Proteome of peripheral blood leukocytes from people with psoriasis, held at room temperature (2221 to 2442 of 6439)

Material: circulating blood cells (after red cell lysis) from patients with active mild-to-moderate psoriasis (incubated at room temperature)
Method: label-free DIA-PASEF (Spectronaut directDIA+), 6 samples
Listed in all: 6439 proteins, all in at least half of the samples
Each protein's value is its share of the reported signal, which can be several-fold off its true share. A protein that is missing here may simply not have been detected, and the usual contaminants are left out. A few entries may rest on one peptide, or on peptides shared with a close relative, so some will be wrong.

Copper homeostasis protein cutC homolog (CUTC) [Q9NTM9]: 31 ppm; Putative nucleoside diphosphate kinase (NME2P1) [O60361]: 31 ppm; Nuclear pore complex protein Nup50 (NUP50) [Q9UKX7]: 31 ppm; Exocyst complex component 3 (EXOC3) [O60645]: 31 ppm; SCY1-like protein 2 (SCYL2) [Q6P3W7]: 31 ppm; TBC1 domain family member 5 (TBC1D5) [Q92609]: 31 ppm; Parathymosin (PTMS) [P20962]: 31 ppm; Solute carrier family 15 member 4 (SLC15A4) [Q8N697]: 31 ppm; ER membrane protein complex subunit 1 (EMC1) [Q8N766]: 31 ppm; Complement factor B (CFB) [P00751]: 31 ppm; WW domain-binding protein 11 (WBP11) [Q9Y2W2]: 31 ppm; Succinate--CoA ligase [ADP/GDP-forming] subunit alpha, mitochondrial (SUCLG1) [P53597]: 31 ppm; U2 snRNP-associated SURP motif-containing protein (U2SURP) [O15042]: 31 ppm; Inhibin beta A chain (INHBA) [P08476]: 31 ppm.
Nuclear factor NF-kappa-B p105 subunit (NFKB1) [P19838]: 31 ppm; Methylosome protein WDR77 (WDR77) [Q9BQA1]: 31 ppm; Protein phosphatase 1 regulatory subunit 12C (PPP1R12C) [Q9BZL4]: 31 ppm; Microtubule cross-linking factor 2 (MTCL2) [O94964]: 31 ppm; Protein lifeguard 3 (TMBIM1) [Q969X1]: 31 ppm; Vacuolar protein sorting-associated protein 4A (VPS4A) [Q9UN37]: 31 ppm; Vitamin D-binding protein (GC) [P02774]: 31 ppm; p53-induced death domain-containing protein 1 (PIDD1) [Q9HB75]: 31 ppm; Paraspeckle component 1 (PSPC1) [Q8WXF1]: 31 ppm; Cytohesin-4 (CYTH4) [Q9UIA0]: 31 ppm; Integrin alpha-5 (ITGA5) [P08648]: 31 ppm; Aldehyde dehydrogenase family 3 member A2 (ALDH3A2) [P51648]: 31 ppm; Dehydrogenase/reductase SDR family member 1 (DHRS1) [Q96LJ7]: 31 ppm; Charged multivesicular body protein 3 (CHMP3) [Q9Y3E7]: 31 ppm.
Mitochondrial carnitine/acylcarnitine carrier protein (SLC25A20) [O43772]: 31 ppm; DDRGK domain-containing protein 1 (DDRGK1) [Q96HY6]: 31 ppm; Vacuolar protein sorting-associated protein 16 homolog (VPS16) [Q9H269]: 30 ppm; Large ribosomal subunit protein eL15 (RPL15) [P61313]: 30 ppm; NADH dehydrogenase [ubiquinone] 1 alpha subcomplex subunit 10, mitochondrial (NDUFA10) [O95299]: 30 ppm; Dual specificity mitogen-activated protein kinase kinase 3 (MAP2K3) [P46734]: 30 ppm; CDKN2A-interacting protein (CDKN2AIP) [Q9NXV6]: 30 ppm; Nexilin (NEXN) [Q0ZGT2]: 30 ppm; Tyrosine-protein kinase BAZ1B (BAZ1B) [Q9UIG0]: 30 ppm; Protein NipSnap homolog 1 (NIPSNAP1) [Q9BPW8]: 30 ppm; Golgi reassembly-stacking protein 2 (GORASP2) [Q9H8Y8]: 30 ppm; Mitochondrial sodium/calcium exchanger protein (SLC8B1) [Q6J4K2]: 30 ppm; Rab GTPase-binding effector protein 1 (RABEP1) [Q15276]: 30 ppm; Huntingtin (HTT) [P42858]: 30 ppm.
YTH domain-containing family protein 3 (YTHDF3) [Q7Z739]: 30 ppm; Copper transport protein ATOX1 (ATOX1) [O00244]: 30 ppm; Immunoglobulin-binding protein 1 (IGBP1) [P78318]: 30 ppm; CDGSH iron-sulfur domain-containing protein 2 (CISD2) [Q8N5K1]: 30 ppm; Arylsulfatase A (ARSA) [P15289]: 30 ppm; CDP-diacylglycerol--inositol 3-phosphatidyltransferase (CDIPT) [O14735]: 30 ppm; Serine/arginine repetitive matrix protein 2 (SRRM2) [Q9UQ35]: 30 ppm; A-kinase anchor protein 13 (AKAP13) [Q12802]: 30 ppm; Cleavage and polyadenylation specificity factor subunit 2 (CPSF2) [Q9P2I0]: 30 ppm; 14 kDa phosphohistidine phosphatase (PHPT1) [Q9NRX4]: 30 ppm; Thiosulfate:glutathione sulfurtransferase (TSTD1) [Q8NFU3]: 30 ppm; Immunoglobulin heavy constant gamma 3 (IGHG3) [P01860]: 30 ppm; Cytochrome b5 reductase 4 (CYB5R4) [Q7L1T6]: 30 ppm; Protein Dr1 (DR1) [Q01658]: 30 ppm.
Protein phosphatase Slingshot homolog 3 (SSH3) [Q8TE77]: 30 ppm; Small VCP/p97-interacting protein (SVIP) [Q8NHG7]: 30 ppm; Gamma-aminobutyric acid receptor-associated protein-like 1 (GABARAPL1) [Q9H0R8]: 30 ppm; Isobutyryl-CoA dehydrogenase, mitochondrial (ACAD8) [Q9UKU7]: 30 ppm; Tumor necrosis factor alpha-induced protein 8-like protein 2 (TNFAIP8L2) [Q6P589]: 30 ppm; Mth938 domain-containing protein (AAMDC) [Q9H7C9]: 30 ppm; Adaptin ear-binding coat-associated protein 1 (NECAP1) [Q8NC96]: 30 ppm; Platelet glycoprotein VI (GP6) [Q9HCN6]: 30 ppm; ATP-dependent 6-phosphofructokinase, muscle type (PFKM) [P08237]: 30 ppm; UV excision repair protein RAD23 homolog A (RAD23A) [P54725]: 30 ppm; Pseudouridine-5'-phosphatase (PUDP) [Q08623]: 30 ppm; Telomeric repeat-binding factor 2-interacting protein 1 (TERF2IP) [Q9NYB0]: 30 ppm; Mitochondrial import inner membrane translocase subunit Tim8 A (TIMM8A) [O60220]: 30 ppm; RNA cytidine acetyltransferase (NAT10) [Q9H0A0]: 30 ppm.
Tetraspanin-14 (TSPAN14) [Q8NG11]: 30 ppm; Fibronectin (FN1) [P02751]: 30 ppm; Protein kish-A (TMEM167A) [Q8TBQ9]: 29 ppm; Zinc finger ZZ-type and EF-hand domain-containing protein 1 (ZZEF1) [O43149]: 29 ppm; Phosphoribosyl pyrophosphate synthase-associated protein 2 (PRPSAP2) [O60256]: 29 ppm; Importin subunit alpha-5 (KPNA1) [P52294]: 29 ppm; DNA-3-methyladenine glycosylase (MPG) [P29372]: 29 ppm; Protein tyrosine phosphatase domain-containing protein 1 (PTPDC1) [A2A3K4]: 29 ppm; Lipopolysaccharide-responsive and beige-like anchor protein (LRBA) [P50851]: 29 ppm; Diphosphoinositol polyphosphate phosphohydrolase 1 (NUDT3) [O95989]: 29 ppm; Ragulator complex protein LAMTOR2 (LAMTOR2) [Q9Y2Q5]: 29 ppm; Exocyst complex component 1 (EXOC1) [Q9NV70]: 29 ppm; Enoyl-CoA hydratase, mitochondrial (ECHS1) [P30084]: 29 ppm; Arf-GAP with GTPase, ANK repeat and PH domain-containing protein 2 (AGAP2) [Q99490]: 29 ppm.
RNA-binding protein FXR1 (FXR1) [P51114]: 29 ppm; Ceramide transfer protein (CERT1) [Q9Y5P4]: 29 ppm; Importin-9 (IPO9) [Q96P70]: 29 ppm; 5-formyltetrahydrofolate cyclo-ligase (MTHFS) [P49914]: 29 ppm; Arfaptin-1 (ARFIP1) [P53367]: 29 ppm; Mitochondrial-processing peptidase subunit beta (PMPCB) [O75439]: 29 ppm; Cytosolic iron-sulfur assembly component 2A (CIAO2A) [Q9H5X1]: 29 ppm; VPS11 [A0A087WXL6]: 29 ppm; Selenocysteine-specific elongation factor (EEFSEC) [P57772]: 29 ppm; 5'-deoxynucleotidase HDDC2 (HDDC2) [Q7Z4H3]: 29 ppm; E3 ubiquitin-protein ligase HECTD3 (HECTD3) [Q5T447]: 29 ppm; COMM domain-containing protein 1 (COMMD1) [Q8N668]: 29 ppm; Golgi resident protein GCP60 (ACBD3) [Q9H3P7]: 29 ppm; Mitochondrial import receptor subunit TOM40 homolog (TOMM40) [O96008]: 29 ppm.
Dolichyl-diphosphooligosaccharide--protein glycosyltransferase subunit TMEM258 (TMEM258) [P61165]: 29 ppm; Rabankyrin-5 (ANKFY1) [Q9P2R3]: 29 ppm; Polyunsaturated fatty acid lipoxygenase ALOX12 (ALOX12) [P18054]: 29 ppm; AP-3 complex subunit sigma-1 (AP3S1) [Q92572]: 29 ppm; Leucine-rich repeat protein SHOC-2 (SHOC2) [Q9UQ13]: 29 ppm; Ribosomal L1 domain-containing protein 1 (RSL1D1) [O76021]: 29 ppm; Antithrombin-III (SERPINC1) [P01008]: 29 ppm; NADH dehydrogenase [ubiquinone] 1 beta subcomplex subunit 7 (NDUFB7) [P17568]: 29 ppm; Ras-related protein Rab-33B (RAB33B) [Q9H082]: 29 ppm; Protein unc-119 homolog A (UNC119) [Q13432]: 29 ppm; B-cell lymphoma/leukemia 10 (BCL10) [O95999]: 29 ppm; Dual specificity protein phosphatase 23 (DUSP23) [Q9BVJ7]: 29 ppm; Signal recognition particle subunit SRP68 (SRP68) [Q9UHB9]: 29 ppm; Microsomal glutathione S-transferase 1 (MGST1) [P10620]: 29 ppm.
Guanine nucleotide-exchange factor SEC12 (PREB) [Q9HCU5]: 29 ppm; Glutamine amidotransferase-like class 1 domain-containing protein 1 (GATD1) [Q8NB37]: 29 ppm; Tubulin-specific chaperone C (TBCC) [Q15814]: 29 ppm; Nuclear receptor subfamily 4 group A member 3 (NR4A3) [Q92570]: 29 ppm; F-BAR domain only protein 1 (FCHO1) [O14526]: 29 ppm; Uridine 5'-monophosphate synthase (UMPS) [P11172]: 29 ppm; Ras-related protein Rab-8A (RAB8A) [P61006]: 29 ppm; Glutamine synthetase (GLUL) [P15104]: 29 ppm; Signal transducer and activator of transcription 6 (STAT6) [P42226]: 29 ppm; C-Jun-amino-terminal kinase-interacting protein 4 (SPAG9) [O60271]: 29 ppm; CDK5 regulatory subunit-associated protein 3 (CDK5RAP3) [Q96JB5]: 29 ppm; Sec1 family domain-containing protein 1 (SCFD1) [Q8WVM8]: 28 ppm; Integrin alpha-6 (ITGA6) [A0A8C8KBL6]: 28 ppm; Semaphorin-4A (SEMA4A) [Q9H3S1]: 28 ppm.
Secernin-1 (SCRN1) [Q12765]: 28 ppm; Neurogranin (NRGN) [Q92686]: 28 ppm; LIM domain-containing protein 2 (LIMD2) [Q9BT23]: 28 ppm; Apolipoprotein C-I (APOC1) [P02654]: 28 ppm; Mitochondrial 2-oxoglutarate/malate carrier protein (SLC25A11) [Q02978]: 28 ppm; Ceruloplasmin (CP) [P00450]: 28 ppm; Protein arginine N-methyltransferase 5 (PRMT5) [O14744]: 28 ppm; Synaptogyrin-1 (SYNGR1) [O43759]: 28 ppm; RNA binding protein fox-1 homolog 1 (RBFOX1) [A0A286YEU2]: 28 ppm; Nuclear pore complex protein Nup133 (NUP133) [Q8WUM0]: 28 ppm; WD repeat-containing protein 48 (WDR48) [Q8TAF3]: 28 ppm; Pre-mRNA-processing factor 6 (PRPF6) [O94906]: 28 ppm; Ubiquitin-protein ligase E3C (UBE3C) [Q15386]: 28 ppm; Actin-related protein 10 (ACTR10) [Q9NZ32]: 28 ppm.
RNA-binding protein 4B (RBM4B) [Q9BQ04]: 28 ppm; CGG triplet repeat-binding protein 1 (CGGBP1) [Q9UFW8]: 28 ppm; Nuclear pore complex protein Nup107 (NUP107) [P57740]: 28 ppm; Nucleolar RNA helicase 2 (DDX21) [Q9NR30]: 28 ppm; Eukaryotic translation initiation factor 1 (EIF1) [P41567]: 28 ppm; Tumor protein p53-inducible protein 11 (TP53I11) [O14683]: 28 ppm; FRY like transcription coactivator (FRYL) [A0A2C9F2R7]: 28 ppm; ATP-dependent RNA helicase DDX42 (DDX42) [Q86XP3]: 28 ppm; Immunity-related GTPase family Q protein (IRGQ) [Q8WZA9]: 28 ppm; Cytochrome c oxidase subunit 7A2-like, mitochondrial (COX7A2L) [O14548]: 28 ppm; MICOS complex subunit MIC19 (CHCHD3) [Q9NX63]: 28 ppm; Phosphoribosyl pyrophosphate synthase-associated protein 1 (PRPSAP1) [Q14558]: 28 ppm; COP9 signalosome complex subunit 5 (COPS5) [Q92905]: 28 ppm; Golgi apparatus protein 1 (GLG1) [Q92896]: 28 ppm.
Small ribosomal subunit protein eS28 (RPS28) [P62857]: 28 ppm; Thiol S-methyltransferase TMT1A (TMT1A) [Q9H8H3]: 28 ppm; C-X-C motif chemokine 2 (CXCL2) [P19875]: 28 ppm; Phosphorylase b kinase gamma catalytic chain, liver/testis isoform (PHKG2) [P15735]: 28 ppm; RNA-binding protein with serine-rich domain 1 (RNPS1) [Q15287]: 28 ppm; Large ribosomal subunit protein eL36 (RPL36) [Q9Y3U8]: 28 ppm; Nucleoside diphosphate kinase A (NME1) [P15531]: 28 ppm; Heterogeneous nuclear ribonucleoprotein A0 (HNRNPA0) [Q13151]: 28 ppm; Transport and Golgi organization protein 1 homolog (MIA3) [Q5JRA6]: 28 ppm; Prefoldin subunit 4 (PFDN4) [Q9NQP4]: 28 ppm; Deaminated glutathione amidase (NIT1) [Q86X76]: 28 ppm; FH1/FH2 domain-containing protein 1 (FHOD1) [Q9Y613]: 28 ppm; N-acylneuraminate cytidylyltransferase (CMAS) [Q8NFW8]: 28 ppm; Choline transporter-like protein 1 (SLC44A1) [Q8WWI5]: 28 ppm.
Galectin-9 (LGALS9) [O00182]: 28 ppm; MMS19 nucleotide excision repair protein homolog (MMS19) [Q96T76]: 28 ppm; ADP-ribosylation factor-like protein 2 (ARL2) [P36404]: 28 ppm; Splicing factor 3A subunit 3 (SF3A3) [Q12874]: 28 ppm; Disco-interacting protein 2 homolog B (DIP2B) [Q9P265]: 28 ppm; NADH dehydrogenase [ubiquinone] 1 beta subcomplex subunit 1 (NDUFB1) [O75438]: 28 ppm; Src kinase-associated phosphoprotein 1 (SKAP1) [Q86WV1]: 28 ppm; Kynurenine--oxoglutarate transaminase 3 (KYAT3) [Q6YP21]: 28 ppm; Src substrate cortactin (CTTN) [Q14247]: 27 ppm; Nuclear pore complex protein Nup155 (NUP155) [O75694]: 27 ppm; Transmembrane 9 superfamily member (E9PSI1): 27 ppm; Protein RER1 (RER1) [O15258]: 27 ppm; ATP-dependent RNA helicase DDX19B (DDX19B) [Q9UMR2]: 27 ppm; Vacuolar protein sorting-associated protein 28 homolog (VPS28) [Q9UK41]: 27 ppm.
Methylthioribulose-1-phosphate dehydratase (APIP) [Q96GX9]: 27 ppm; Lysophosphatidylcholine acyltransferase 1 (LPCAT1) [Q8NF37]: 27 ppm; Glycerol-3-phosphate dehydrogenase 1-like protein (GPD1L) [Q8N335]: 27 ppm; CWF19-like protein 1 (CWF19L1) [Q69YN2]: 27 ppm; Dolichol-phosphate mannosyltransferase subunit 1 (DPM1) [O60762]: 27 ppm; Multiple epidermal growth factor-like domains protein 9 (MEGF9) [Q9H1U4]: 27 ppm; Mitochondrial fission factor (MFF) [Q9GZY8]: 27 ppm; Sialin (SLC17A5) [Q9NRA2]: 27 ppm; Large ribosomal subunit protein bL12m (MRPL12) [P52815]: 27 ppm; Deoxyribonuclease-2-alpha (DNASE2) [O00115]: 27 ppm; RNA 3'-terminal phosphate cyclase (RTCA) [O00442]: 27 ppm; Sialic acid-binding Ig-like lectin 7 (SIGLEC7) [Q9Y286]: 27 ppm; Cx9C motif-containing protein 4 (CMC4) [P56277]: 27 ppm; DNA-directed RNA polymerases I, II, and III subunit RPABC1 (POLR2E) [P19388]: 27 ppm.
RNA transcription, translation and transport factor protein (RTRAF) [Q9Y224]: 27 ppm; Transcription elongation factor SPT5 (SUPT5H) [O00267]: 27 ppm; Sorting nexin-17 (SNX17) [Q15036]: 27 ppm; Nuclear pore complex protein Nup88 (NUP88) [Q99567]: 27 ppm; TGF-beta-activated kinase 1 and MAP3K7-binding protein 1 (TAB1) [Q15750]: 27 ppm; F-box only protein 7 (FBXO7) [Q9Y3I1]: 27 ppm; AP-2 complex subunit sigma (AP2S1) [P53680]: 27 ppm; Protein TMED8 (TMED8) [Q6PL24]: 27 ppm; Exocyst complex component 8 (EXOC8) [Q8IYI6]: 27 ppm; Prefoldin subunit 5 (PFDN5) [Q99471]: 27 ppm; Frataxin, mitochondrial (FXN) [Q16595]: 27 ppm; Transmembrane channel-like protein 8 (TMC8) [Q8IU68]: 27 ppm; Cyclin-dependent kinase 11B (CDK11B) [P21127]: 27 ppm; RalA-binding protein 1 (RALBP1) [Q15311]: 27 ppm.
COP9 signalosome complex subunit 7a (COPS7A) [Q9UBW8]: 27 ppm; Gamma-aminobutyric acid receptor-associated protein-like 2 (GABARAPL2) [P60520]: 27 ppm; Short/branched chain specific acyl-CoA dehydrogenase, mitochondrial (ACADSB) [P45954]: 27 ppm; Four and a half LIM domains protein 3 (FHL3) [Q13643]: 27 ppm; CNK3/IPCEF1 fusion protein (CNK3/IPCEF1/IPCEF1) [G9CGD6]: 27 ppm; Peroxisome biogenesis factor 10 (PEX10) [O60683]: 27 ppm; Inactive phospholipase C-like protein 2 (PLCL2) [Q9UPR0]: 27 ppm; Neuroplastin (NPTN) [Q9Y639]: 27 ppm; Mixed lineage kinase domain-like protein (MLKL) [Q8NB16]: 26 ppm; Pleckstrin homology domain-containing family A member 2 (PLEKHA2) [Q9HB19]: 26 ppm; Signal recognition particle subunit SRP54 (SRP54) [P61011]: 26 ppm; Cysteine-rich secretory protein LCCL domain-containing 2 (CRISPLD2) [Q9H0B8]: 26 ppm.